Rme-8 Receptor mediated endocytosis 8, isoform B in Drosophila melanogaster

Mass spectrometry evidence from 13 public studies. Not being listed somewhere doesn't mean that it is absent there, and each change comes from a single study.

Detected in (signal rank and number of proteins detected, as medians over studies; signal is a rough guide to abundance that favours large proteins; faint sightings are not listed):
- S2R+ cells [#660 of 4200 (1 study)]
- midgut [#800 of 1900 (2 studies, 580 to 1000)]
- testis [#1800 of 5700 (1 study)]
- prepupa [#2000 of 6900 (1 study)]
- head [#2000 of 5300 (3 studies, 1900 to 3400)]
- larva [#2100 of 5100 (2 studies, 2100 to 2200)]

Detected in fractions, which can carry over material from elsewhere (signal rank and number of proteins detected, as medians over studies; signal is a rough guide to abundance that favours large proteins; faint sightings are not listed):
- S2 cells, lipid droplets [#470 of 4100 (1 study)]
- Kc167 cells, nucleus [#740 of 3600 (1 study)]

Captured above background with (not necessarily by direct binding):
- anti-BRP immunoprecipitation vs IgG control, in immunoprecipitates from synaptosome preparations of adult Drosophila melanogaster heads: 6.6x (n=4)
- active TurboID-Rab2 Q65L vs inactive TurboID-Rab2 S20N, in streptavidin pull-downs of biotinylated proteins from flies with pan-neuronal expression of TurboID-Rab2: 17x (n=4)